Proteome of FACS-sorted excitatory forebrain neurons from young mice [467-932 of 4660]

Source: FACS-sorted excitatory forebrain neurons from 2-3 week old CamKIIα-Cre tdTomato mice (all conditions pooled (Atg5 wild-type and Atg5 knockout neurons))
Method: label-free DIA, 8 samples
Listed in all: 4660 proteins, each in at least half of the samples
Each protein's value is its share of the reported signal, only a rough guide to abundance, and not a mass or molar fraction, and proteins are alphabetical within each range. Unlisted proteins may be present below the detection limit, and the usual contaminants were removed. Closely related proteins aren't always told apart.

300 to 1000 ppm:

| Symbol | Name |
| --- | --- |
| Ahcy | Adenosylhomocysteinase |
| Ap2a2 | AP-2 complex subunit alpha-2 |
| Arf5 | ADP-ribosylation factor 5 |
| Arl8b | ADP-ribosylation factor-like protein 8B |
| Ca2 | Carbonic anhydrase 2 |
| Calu | Calumenin |
| Cisd1 | CDGSH iron-sulfur domain-containing protein 1 |
| Copb2 | Coatomer subunit beta' |
| Cpne6 | Copine-6 |
| Csde1 | Cold shock domain-containing protein E1 |
| Cse1l | Exportin-2 |
| Dpysl4 | Dihydropyrimidinase-related protein 4 |
| Eif3c | Eukaryotic translation initiation factor 3 subunit C |
| Eif3d | Eukaryotic translation initiation factor 3 subunit D |
| Eif3e | Eukaryotic translation initiation factor 3 subunit E |
| Eif3g | Eukaryotic translation initiation factor 3 subunit G |
| Epm2aip1 | EPM2A-interacting protein 1 |
| Farsa | Phenylalanine--tRNA ligase alpha subunit |
| Gpd2 | Glycerol-3-phosphate dehydrogenase, mitochondrial |
| Hmgb2 | High mobility group protein B2 |
| Hnrnpll | Heterogeneous nuclear ribonucleoprotein L-like |
| Idh1 | Isocitrate dehydrogenase [NADP] cytoplasmic |
| Impa1 | Inositol monophosphatase 1 |
| Map2k1 | Dual specificity mitogen-activated protein kinase kinase 1 |
| Mapre3 | Microtubule-associated protein RP/EB family member 3 |
| Mlec | Malectin |
| Napg | Gamma-soluble NSF attachment protein |
| Ndufs3 | NADH dehydrogenase [ubiquinone] iron-sulfur protein 3, mitochondrial |
| Ndufs4 | NADH dehydrogenase [ubiquinone] iron-sulfur protein 4, mitochondrial |
| Ndufs7 | NADH dehydrogenase [ubiquinone] iron-sulfur protein 7, mitochondrial |
| Ndufv1 | NADH dehydrogenase [ubiquinone] flavoprotein 1, mitochondrial |
| Nova1 | RNA-binding protein Nova-1 |
| Pgam2/Pgam1 | Phosphoglycerate mutase 2 |
| Psma2 | Proteasome subunit alpha type-2 |
| Psmc3 | 26S proteasome regulatory subunit 6A |
| Ptges3 | Prostaglandin E synthase 3 |
| Rbm14 | RNA-binding protein 14 |
| Rcc1 | Regulator of chromosome condensation |
| Rcc2 | Protein RCC2 |
| Rpl3 | Large ribosomal subunit protein uL3 |
| Rps15 | Small ribosomal subunit protein uS19 |
| Ruvbl1 | RuvB-like 1 |
| Ruvbl2 | RuvB-like 2 |
| Sec22b | Vesicle-trafficking protein SEC22b |
| Sf3a3 | Splicing factor 3A subunit 3 |
| Snd1 | Staphylococcal nuclease domain-containing protein 1 |
| Snrnp40 | U5 small nuclear ribonucleoprotein 40 kDa protein |
| Snrpa1 | U2 small nuclear ribonucleoprotein A' |
| Srrt | Serrate RNA effector molecule homolog |
| Srsf6 | Serine/arginine-rich splicing factor 6 |
| St13 | Hsc70-interacting protein |
| Tcerg1 | Transcription elongation regulator 1 |
| Tsn | Translin |
| Uchl1 | Ubiquitin carboxyl-terminal hydrolase isozyme L1 |

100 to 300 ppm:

| Gene | Protein |
| --- | --- |
| Aak1 | AP2-associated protein kinase 1 |
| Abr | Active breakpoint cluster region-related protein |
| Acin1 | Apoptotic chromatin condensation inducer in the nucleus |
| Acly | ATP-citrate synthase |
| Actl6b | Actin-like protein 6B |
| Actr3 | Actin-related protein 3 |
| Add1 | Alpha-adducin |
| Adh5 | Alcohol dehydrogenase class-3 |
| Agk | Acylglycerol kinase, mitochondrial |
| Agpat3 | 1-acyl-sn-glycerol-3-phosphate acyltransferase gamma |
| Ahcyl1 | S-adenosylhomocysteine hydrolase-like protein 1 |
| Ahcyl2/Ahcyl1 | Putative adenosylhomocysteinase 3 |
| Ahsa1 | Activator of 90 kDa heat shock protein ATPase homolog 1 |
| Ak1 | Adenylate kinase isoenzyme 1 |
| Ak5 | Adenylate kinase isoenzyme 5 |
| Akr1b1 | Aldo-keto reductase family 1 member B1 |
| Aldh2 | Aldehyde dehydrogenase, mitochondrial |
| Aldh6a1 | Methylmalonate-semialdehyde/malonate-semialdehyde dehydrogenase [acylating], mitochondrial |
| Alg2 | Alpha-1,3/1,6-mannosyltransferase ALG2 |
| Amph | Amphiphysin |
| Ap1b1/Ap2b1 | AP-1 complex subunit beta-1 |
| Ap1m1 | AP-1 complex subunit mu-1 |
| Ap3b2 | AP-3 complex subunit beta-2 |
| Arcn1 | Coatomer subunit delta |
| Arglu1 | Arginine and glutamate-rich protein 1 |
| Arl6ip5 | PRA1 family protein 3 |
| Asrgl1 | Isoaspartyl peptidase/L-asparaginase |
| Atl1 | Atlastin-1 |
| Atp1a2 | Sodium/potassium-transporting ATPase subunit alpha-2 |
| Atp1b2 | Sodium/potassium-transporting ATPase subunit beta-2 |
| Atp2b1 | Plasma membrane calcium-transporting ATPase 1 |
| Atp2b2 | Plasma membrane calcium-transporting ATPase 2 |
| Atp6v0a1 | V-type proton ATPase 116 kDa subunit a 1 |
| Atp6v0d1 | V-type proton ATPase subunit d 1 |
| Atp6v1c1 | V-type proton ATPase subunit C 1 |
| Atp6v1d | V-type proton ATPase subunit D |
| Atp6v1g2 | V-type proton ATPase subunit G 2 |
| Auh | Methylglutaconyl-CoA hydratase, mitochondrial |
| Baiap2 | BAR/IMD domain-containing adapter protein 2 |
| Bdh1 | D-beta-hydroxybutyrate dehydrogenase, mitochondrial |
| Bzw1 | eIF5-mimic protein 2 |
| C1qbp | Complement component 1 Q subcomponent-binding protein, mitochondrial |
| Calb1 | Calbindin |
| Calm1/Calm2/Calm3 | Calmodulin-1 |
| Camk2b | Calcium/calmodulin-dependent protein kinase type II subunit beta |
| Cand1 | Cullin-associated NEDD8-dissociated protein 1 |
| Cap1 | Adenylyl cyclase-associated protein 1 |
| Cap2 | Adenylyl cyclase-associated protein 2 |
| Capza2 | F-actin-capping protein subunit alpha-2 |
| Capzb | F-actin-capping protein subunit beta |
| Cars1 | Cysteine--tRNA ligase, cytoplasmic |
| Cbx1 | Chromobox protein homolog 1 |
| Cbx5 | Chromobox protein homolog 5 |
| Ccar1 | Cell division cycle and apoptosis regulator protein 1 |
| Ccdc47 | PAT complex subunit CCDC47 |
| Cdc5l | Cell division cycle 5-like protein |
| Cdipt | CDP-diacylglycerol--inositol 3-phosphatidyltransferase |
| Cend1 | Cell cycle exit and neuronal differentiation protein 1 |
| Chchd3 | MICOS complex subunit Mic19 |
| Chd4 | Chromodomain-helicase-DNA-binding protein 4 |
| Chd5 | Chromodomain-helicase-DNA-binding protein 5 |
| Chid1 | Chitinase domain-containing protein 1 |
| Chmp4b | Charged multivesicular body protein 4b |
| Cirbp | Cold-inducible RNA-binding protein |
| Cndp2 | Cytosolic non-specific dipeptidase |
| Cnrip1 | CB1 cannabinoid receptor-interacting protein 1 |
| Copg1 | Coatomer subunit gamma-1 |
| Copg2 | Coatomer subunit gamma-2 |
| Cops2 | COP9 signalosome complex subunit 2 |
| Cops6 | COP9 signalosome complex subunit 6 |
| Copz1 | Coatomer subunit zeta-1 |
| Cox6c | Cytochrome c oxidase subunit 6C |
| Cpsf7 | Cleavage and polyadenylation specificity factor subunit 7 |
| Creb1 | Cyclic AMP-responsive element-binding protein 1 |
| Creld1 | Protein disulfide isomerase Creld1 |
| Crocc | Rootletin |
| Crym | Ketimine reductase mu-crystallin |
| Csnk2a1 | Casein kinase II subunit alpha |
| Cst3 | Cystatin-C |
| Cyb5r3 | NADH-cytochrome b5 reductase 3 |
| Cycs | Cytochrome c, somatic |
| Cyfip2 | Cytoplasmic FMR1-interacting protein 2 |
| Cyp46a1 | Cholesterol 24-hydroxylase |
| Dclk1 | Serine/threonine-protein kinase DCLK1 |
| Dctn2 | Dynactin subunit 2 |
| Ddb1 | DNA damage-binding protein 1 |
| Ddx19a | ATP-dependent RNA helicase DDX19A |
| Ddx3x | ATP-dependent RNA helicase DDX3X |
| Ddx42 | ATP-dependent RNA helicase DDX42 |
| Ddx6 | Probable ATP-dependent RNA helicase DDX6 |
| Dek | Protein DEK |
| Diras2 | GTP-binding protein Di-Ras2 |
| Dkc1 | H/ACA ribonucleoprotein complex subunit DKC1 |
| Dlg2 | Disks large homolog 2 |
| Dnajc8 | DnaJ homolog subfamily C member 8 |
| Dnm1l | Dynamin-1-like protein |
| Dnpep | Aspartyl aminopeptidase |
| Dync1li1 | Cytoplasmic dynein 1 light intermediate chain 1 |
| Edc4 | Enhancer of mRNA-decapping protein 4 |
| Eif1a/Eif1ax | Eukaryotic translation initiation factor 1A |
| Eif2a | Eukaryotic translation initiation factor 2A |
| Eif2s3x | Eukaryotic translation initiation factor 2 subunit 3, X-linked |
| Eif3a | Eukaryotic translation initiation factor 3 subunit A |
| Eif3b | Eukaryotic translation initiation factor 3 subunit B |
| Eif3h | Eukaryotic translation initiation factor 3 subunit H |
| Eif3i | Eukaryotic translation initiation factor 3 subunit I |
| Eif3l | Eukaryotic translation initiation factor 3 subunit L |
| Eif4b | Eukaryotic translation initiation factor 4B |
| Eif4g1 | Eukaryotic translation initiation factor 4 gamma 1 |
| Eif4g2 | Eukaryotic translation initiation factor 4 gamma 2 |
| Eif5 | Eukaryotic translation initiation factor 5 |
| Eif5a/Eif5a2 | Eukaryotic translation initiation factor 5A-1 |
| Eipr1 | EARP and GARP complex-interacting protein 1 |
| Emc1 | ER membrane protein complex subunit 1 |
| Emc2 | ER membrane protein complex subunit 2 |
| Eno3 | Beta-enolase |
| Epb41l1 | Band 4.1-like protein 1 |
| Epb41l3 | Band 4.1-like protein 3 |
| Erlin2 | Erlin-2 |
| Ermp1 | Endoplasmic reticulum metallopeptidase 1 |
| Ero1a | ERO1-like protein alpha |
| Erp29 | Endoplasmic reticulum resident protein 29 |
| Etfb | Electron transfer flavoprotein subunit beta |
| Fabp7 | Fatty acid-binding protein, brain |
| FAM120A | Constitutive coactivator of PPAR-gamma-like protein 1 |
| Fam169a | Soluble lamin-associated protein of 75 kDa |
| Fasn | Fatty acid synthase |
| Fkbp2 | Peptidyl-prolyl cis-trans isomerase FKBP2 |
| Fmr1 | Fragile X messenger ribonucleoprotein 1 |
| Fubp1 | Far upstream element-binding protein 1 |
| G3bp1 | Ras GTPase-activating protein-binding protein 1 |
| G3bp2 | Ras GTPase-activating protein-binding protein 2 |
| Gas7 | Growth arrest-specific protein 7 |
| Gatd3 | Glutamine amidotransferase-like class 1 domain-containing protein 3, mitochondrial |
| Gdap1 | Ganglioside-induced differentiation-associated protein 1 |
| Gdi2 | Rab GDP dissociation inhibitor beta |
| Gdpd1 | Lysophospholipase D GDPD1 |
| Get3 | ATPase GET3 |
| Gfap | Glial fibrillary acidic protein |
| Glrx3 | Glutaredoxin-3 |
| Glyr1 | Cytokine-like nuclear factor N-PAC |
| Gmps | GMP synthase [glutamine-hydrolyzing] |
| Gpd1 | Glycerol-3-phosphate dehydrogenase [NAD(+)], cytoplasmic |
| Gpd1l | Glycerol-3-phosphate dehydrogenase 1-like protein |
| Gps1 | COP9 signalosome complex subunit 1 |
| Gria2 | Glutamate receptor 2 |
| Gsk3b | Glycogen synthase kinase-3 beta |
| Gsn | Gelsolin |
| Gstm5 | Glutathione S-transferase Mu 5 |
| Gsto1 | Glutathione S-transferase omega-1 |
| Gtf2i | General transcription factor II-I |
| H2ac4/H2ac6/H2ac7/… | Histone H2A type 1-B |
| Hadhb | Trifunctional enzyme subunit beta, mitochondrial |
| Hagh | Hydroxyacylglutathione hydrolase, mitochondrial |
| Hdgfl2 | Hepatoma-derived growth factor-related protein 2 |
| Hdlbp | Vigilin |
| Hexb | Beta-hexosaminidase subunit beta |
| Hmgcs1 | Hydroxymethylglutaryl-CoA synthase, cytoplasmic |
| Hpcal4 | Hippocalcin-like protein 4 |
| Hprt1 | Hypoxanthine-guanine phosphoribosyltransferase |
| Hsd17b12 | Very-long-chain 3-oxoacyl-CoA reductase |
| Hsd17b4 | Peroxisomal multifunctional enzyme type 2 |
| Hspa12a | Heat shock 70 kDa protein 12A |
| Hsph1 | Heat shock protein 105 kDa |
| Iars1 | Isoleucine--tRNA ligase, cytoplasmic |
| Ik | Protein Red |
| Ipo7 | Importin-7 |
| Ivd | Isovaleryl-CoA dehydrogenase, mitochondrial |
| Khdrbs3 | KH domain-containing, RNA-binding, signal transduction-associated protein 3 |
| Kpna4/Kpna3 | Importin subunit alpha-3 |
| Ktn1 | Kinectin |
| Lancl1 | Glutathione S-transferase LANCL1 |
| Lars1 | Leucine--tRNA ligase, cytoplasmic |
| Letm1 | Mitochondrial proton/calcium exchanger protein |
| Lin7a | Protein lin-7 homolog A |
| Lman2 | Vesicular integral-membrane protein VIP36 |
| Lrpap1 | Alpha-2-macroglobulin receptor-associated protein |
| Luc7l2 | Putative RNA-binding protein Luc7-like 2 |
| Magoh/Magohb | Protein mago nashi homolog |
| Map4 | Microtubule-associated protein 4 |
| Map6 | Microtubule-associated protein 6 |
| Mapk3 | Mitogen-activated protein kinase 3 |
| Mapre2 | Microtubule-associated protein RP/EB family member 2 |
| Mars1 | Methionine--tRNA ligase, cytoplasmic |
| Mat2a | S-adenosylmethionine synthase isoform type-2 |
| Mat2b | Methionine adenosyltransferase 2 subunit beta |
| Mcu | Calcium uniporter protein, mitochondrial |
| Mesd | LRP chaperone MESD |
| Mia3 | Transport and Golgi organization protein 1 homolog |
| Mob4 | MOB-like protein phocein |
| Mogs | Mannosyl-oligosaccharide glucosidase |
| Mpp2 | MAGUK p55 subfamily member 2 |
| Mta2 | Metastasis-associated protein MTA2 |
| Mtch2 | Mitochondrial carrier homolog 2 |
| Myh10 | Myosin-10 |
| Myo5a | Unconventional myosin-Va |
| Nacc1 | Nucleus accumbens-associated protein 1 |
| Nars1 | Asparagine--tRNA ligase, cytoplasmic |
| Nasp | Nuclear autoantigenic sperm protein |
| Nbea | Neurobeachin |
| Ncam1 | Neural cell adhesion molecule 1 |
| Ncbp2 | Nuclear cap-binding protein subunit 2 |
| Nckap1 | Nck-associated protein 1 |
| Ndufa9 | NADH dehydrogenase [ubiquinone] 1 alpha subcomplex subunit 9, mitochondrial |
| Ndufb11 | NADH dehydrogenase [ubiquinone] 1 beta subcomplex subunit 11, mitochondrial |
| Ngef | Ephexin-1 |
| Nipsnap2 | Protein NipSnap homolog 2 |
| Nmt1 | Glycylpeptide N-tetradecanoyltransferase 1 |
| Nop58 | Nucleolar protein 58 |
| Npepps | Puromycin-sensitive aminopeptidase |
| Nsfl1c | NSFL1 cofactor p47 |
| Nudc | Nuclear migration protein nudC |
| Numa1 | Nuclear mitotic apparatus protein 1 |
| Nup210 | Nuclear pore membrane glycoprotein 210 |
| Nup93 | Nuclear pore complex protein Nup93 |
| Oat | Ornithine aminotransferase, mitochondrial |
| Ogt | UDP-N-acetylglucosamine--peptide N-acetylglucosaminyltransferase 110 kDa subunit |
| Ola1 | Obg-like ATPase 1 |
| Opa1 | Dynamin-like GTPase OPA1, mitochondrial |
| Pacsin1 | Protein kinase C and casein kinase substrate in neurons protein 1 |
| Pafah1b1 | Platelet-activating factor acetylhydrolase IB subunit beta |
| Papss1 | Bifunctional 3'-phosphoadenosine 5'-phosphosulfate synthase 1 |
| Park7 | Parkinson disease protein 7 homolog |
| Parp1 | Poly [ADP-ribose] polymerase 1 |
| Pc | Pyruvate carboxylase, mitochondrial |
| Pcyox1 | Prenylcysteine oxidase 1 |
| Pde1b | Dual specificity calcium/calmodulin-dependent 3',5'-cyclic nucleotide phosphodiesterase 1B |
| Pdhx | Pyruvate dehydrogenase protein X component, mitochondrial |
| Pdia4 | Protein disulfide-isomerase A4 |
| Pdxk | Pyridoxal kinase |
| Pebp1 | Phosphatidylethanolamine-binding protein 1 |
| Pfkl | ATP-dependent 6-phosphofructokinase, liver type |
| Pfkp | ATP-dependent 6-phosphofructokinase, platelet type |
| Pfn1 | Profilin-1 |
| Pgd | 6-phosphogluconate dehydrogenase, decarboxylating |
| Pgrmc1 | Membrane-associated progesterone receptor component 1 |
| Phf24 | PHD finger protein 24 |
| Phgdh | D-3-phosphoglycerate dehydrogenase |
| Phyhipl | Phytanoyl-CoA hydroxylase-interacting protein-like |
| Pip4k2b | Phosphatidylinositol 5-phosphate 4-kinase type-2 beta |
| Polr2b | DNA-directed RNA polymerase II subunit RPB2 |
| Por | NADPH--cytochrome P450 reductase |
| Ppa1 | Inorganic pyrophosphatase |
| Ppa2 | Inorganic pyrophosphatase 2, mitochondrial |
| Ppid | Peptidyl-prolyl cis-trans isomerase D |
| Ppm1g | Protein phosphatase 1G |
| Ppp1cb | Serine/threonine-protein phosphatase PP1-beta catalytic subunit |
| Ppp1cc | Serine/threonine-protein phosphatase PP1-gamma catalytic subunit |
| Ppp1r7 | Protein phosphatase 1 regulatory subunit 7 |
| Ppp2cb/Ppp2ca | Serine/threonine-protein phosphatase 2A catalytic subunit beta isoform |
| Ppp4c | Serine/threonine-protein phosphatase 4 catalytic subunit |
| Praf2 | PRA1 family protein 2 |
| Prdx5 | Peroxiredoxin-5, mitochondrial |
| Preb | Guanine nucleotide-exchange factor SEC12 |
| Prkar2b | cAMP-dependent protein kinase type II-beta regulatory subunit |
| Prkcb | Protein kinase C beta type |
| Prkcg | Protein kinase C gamma type |
| Prpf31 | U4/U6 small nuclear ribonucleoprotein Prp31 |
| Prpf6 | Pre-mRNA-processing factor 6 |
| Psap | Prosaposin |
| Psat1 | Phosphoserine aminotransferase |
| Psma3 | Proteasome subunit alpha type-3 |
| Psma5 | Proteasome subunit alpha type-5 |
| Psmb4 | Proteasome subunit beta type-4 |
| Psmb5 | Proteasome subunit beta type-5 |
| Psmb6 | Proteasome subunit beta type-6 |
| Psmb7 | Proteasome subunit beta type-7 |
| Psmc2 | 26S proteasome regulatory subunit 7 |
| Psmc4 | 26S proteasome regulatory subunit 6B |
| Psmc6 | 26S proteasome regulatory subunit 10B |
| Psmd11 | 26S proteasome non-ATPase regulatory subunit 11 |
| Psmd13 | 26S proteasome non-ATPase regulatory subunit 13 |
| Psmd14 | 26S proteasome non-ATPase regulatory subunit 14 |
| Psmd2 | 26S proteasome non-ATPase regulatory subunit 2 |
| Psmd3 | 26S proteasome non-ATPase regulatory subunit 3 |
| Psmd4 | 26S proteasome non-ATPase regulatory subunit 4 |
| Psmd6 | 26S proteasome non-ATPase regulatory subunit 6 |
| Psmd7 | 26S proteasome non-ATPase regulatory subunit 7 |
| Psmd8 | 26S proteasome non-ATPase regulatory subunit 8 |
| Psme3 | Proteasome activator complex subunit 3 |
| Ptpa | Serine/threonine-protein phosphatase 2A activator |
| Ptpn5 | Tyrosine-protein phosphatase non-receptor type 5 |
| Pum1 | Pumilio homolog 1 |
| Purg | Purine-rich element-binding protein gamma |
| Qki | KH domain-containing RNA-binding protein QKI |
| Rab15 | Ras-related protein Rab-15 |
| Rab18 | Ras-related protein Rab-18 |
| Rab3a | Ras-related protein Rab-3A |
| Rab5a | Ras-related protein Rab-5A |
| Rab6b | Ras-related protein Rab-6B |
| Ranbp2 | E3 SUMO-protein ligase RanBP2 |
| Ranbp3 | Ran-binding protein 3 |
| Rangap1 | Ran GTPase-activating protein 1 |
| Rbbp7 | Histone-binding protein RBBP7 |
| Rbfox3/Rbfox2/Rbfox1 | RNA binding protein fox-1 homolog 3 |
| Rbm12 | RNA-binding protein 12 |
| Rbm17 | Splicing factor 45 |
| Rbm25 | RNA-binding protein 25 |
| Rbm39 | RNA-binding protein 39 |
| Rpl15 | Large ribosomal subunit protein eL15 |
| Rpl24 | Large ribosomal subunit protein eL24 |
| Rpl29 | Large ribosomal subunit protein eL29 |
| Rpl32 | Large ribosomal subunit protein eL32 |
| Rpl36 | Large ribosomal subunit protein eL36 |
| Rpl4 | Large ribosomal subunit protein uL4 |
| Rprd1a | Regulation of nuclear pre-mRNA domain-containing protein 1A |
| Rps12 | Small ribosomal subunit protein eS12 |
| Rps6ka5 | Ribosomal protein S6 kinase alpha-5 |
| Rragb/Rraga | Ras-related GTP-binding protein B |
| Rtn4 | Reticulon-4 |
| Rufy3 | Protein RUFY3 |
| Sae1 | SUMO-activating enzyme subunit 1 |
| Samm50 | Sorting and assembly machinery component 50 homolog |
| Sap18 | Histone deacetylase complex subunit SAP18 |
| Sarnp | SAP domain-containing ribonucleoprotein |
| Sars1 | Serine--tRNA ligase, cytoplasmic |
| Sart3 | Spliceosome associated factor 3, U4/U6 recycling protein |
| Scrn1 | Secernin-1 |
| Sec23a | Protein transport protein Sec23A |
| Sec23ip | SEC23-interacting protein |
| Sec31a | Protein transport protein Sec31A |
| Sec61a1 | Protein transport protein Sec61 subunit alpha isoform 1 |
| Seh1l | Nucleoporin SEH1 |
| Sel1l | Protein sel-1 homolog 1 |
| Septin7 | Septin-7 |
| Sf3a1 | Splicing factor 3A subunit 1 |
| Sf3a2 | Splicing factor 3A subunit 2 |
| Sf3b1 | Splicing factor 3B subunit 1 |
| Sh3gl2 | Endophilin-A1 |
| Slc12a5 | Solute carrier family 12 member 5 |
| Smarca2 | SWI/SNF-related matrix-associated actin-dependent regulator of chromatin subfamily A member 2 |
| Smarca4 | SWI/SNF-related matrix-associated actin-dependent regulator of chromatin subfamily A member 4 |
| Smarca5 | SWI/SNF-related matrix-associated actin-dependent regulator of chromatin subfamily A member 5 |
| Smarcb1 | SWI/SNF-related matrix-associated actin-dependent regulator of chromatin subfamily B member 1 |
| Smarcc2 | SWI/SNF complex subunit SMARCC2 |
| Smarce1 | SWI/SNF-related matrix-associated actin-dependent regulator of chromatin subfamily E member 1 |
| Smc1a | Structural maintenance of chromosomes protein 1A |
| Smu1 | WD40 repeat-containing protein SMU1 |
| Snap25 | Synaptosomal-associated protein 25 |
| Snap91 | Clathrin coat assembly protein AP180 |
| Snw1 | SNW domain-containing protein 1 |
| Sod2 | Superoxide dismutase [Mn], mitochondrial |
| Son | Protein SON |
| Sort1 | Sortilin |
| Sptbn1 | Spectrin beta chain, non-erythrocytic 1 |
| Srp68 | Signal recognition particle subunit SRP68 |
| Srrm2 | Serine/arginine repetitive matrix protein 2 |
| Srsf10 | Serine/arginine-rich splicing factor 10 |
| Ssr4 | Translocon-associated protein subunit delta |
| Ssrp1 | FACT complex subunit SSRP1 |
| Stk25 | Serine/threonine-protein kinase 25 |
| Stmn1 | Stathmin |
| Strap | Serine-threonine kinase receptor-associated protein |
| Stt3a | Dolichyl-diphosphooligosaccharide--protein glycosyltransferase subunit STT3A |
| Stt3b | Dolichyl-diphosphooligosaccharide--protein glycosyltransferase subunit STT3B |
| Stxbp6 | Syntaxin-binding protein 6 |
| Sumo1 | Small ubiquitin-related modifier 1 |
| Sumo2 | Small ubiquitin-related modifier 2 |
| Supt16h | FACT complex subunit SPT16 |
| Supt5h | Transcription elongation factor SPT5 |
| Syn1 | Synapsin-1 |
| Synj1 | Synaptojanin-1 |
| Syt1 | Synaptotagmin-1 |
| Taf6l | TAF6-like RNA polymerase II p300/CBP-associated factor-associated factor 65 kDa subunit 6L |
| Tars3 | Threonine--tRNA ligase 2, cytoplasmic |
| Tcea1 | Transcription elongation factor A protein 1 |
| Tceal5/Tceal3 | Transcription elongation factor A protein-like 5 |
| Them4 | Acyl-coenzyme A thioesterase THEM4 |
| Thop1 | Thimet oligopeptidase |
| Thrap3 | Thyroid hormone receptor-associated protein 3 |
| Thumpd1 | THUMP domain-containing protein 1 |
| Tial1 | Nucleolysin TIAR |
| Tm9sf2 | Transmembrane 9 superfamily member 2 |
| Tm9sf3 | Transmembrane 9 superfamily member 3 |
| Tmco1 | Calcium load-activated calcium channel |
| Tmed10 | Transmembrane emp24 domain-containing protein 10 |
| Tmed2 | Transmembrane emp24 domain-containing protein 2 |
| Tmed4 | Transmembrane emp24 domain-containing protein 4 |
| Tmem109 | Voltage-gated monoatomic cation channel TMEM109 |
| Tmx1 | Thioredoxin-related transmembrane protein 1 |
| Tmx2 | Thioredoxin-related transmembrane protein 2 |
| Tmx3 | Protein disulfide-isomerase TMX3 |
| Tomm70 | Mitochondrial import receptor subunit TOM70 |
| Top2a/Top2b | DNA topoisomerase 2-alpha |
| Top2b | DNA topoisomerase 2-beta |
| Tp53bp1 | TP53-binding protein 1 |
| Tpr | Nucleoprotein TPR |
| Tra2a | Transformer-2 protein homolog alpha |
| Trim3 | Tripartite motif-containing protein 3 |
| Tusc3 | Dolichyl-diphosphooligosaccharide--protein glycosyltransferase subunit TUSC3 |
| U2af2 | Splicing factor U2AF 65 kDa subunit |
| U2surp | U2 snRNP-associated SURP motif-containing protein |
| Ube2v1/Ube2v2 | Ubiquitin-conjugating enzyme E2 variant 1 |
| Ube3a | Ubiquitin-protein ligase E3A |
| Ubqln2 | Ubiquilin-2 |
| Ubxn6 | UBX domain-containing protein 6 |
| Upf1 | Regulator of nonsense transcripts 1 |
| Uso1 | General vesicular transport factor p115 |
| Usp7 | Ubiquitin carboxyl-terminal hydrolase 7 |
| Vamp2 | Vesicle-associated membrane protein 2 |
| Vars1 | Valine--tRNA ligase |
| Vps26a | Vacuolar protein sorting-associated protein 26A |
| Vps26b | Vacuolar protein sorting-associated protein 26B |
| Vps35 | Vacuolar protein sorting-associated protein 35 |
| Vti1b | Vesicle transport through interaction with t-SNAREs homolog 1B |
| Wasf1 | Actin-binding protein WASF1 |
| Wbp11 | WW domain-binding protein 11 |
| Wrnip1 | ATPase WRNIP1 |
| Xpo1 | Exportin-1 |
| Ybx1 | Y-box-binding protein 1 |
| Ylpm1 | YLP motif-containing protein 1 |
| Znf326 | DBIRD complex subunit ZNF326 |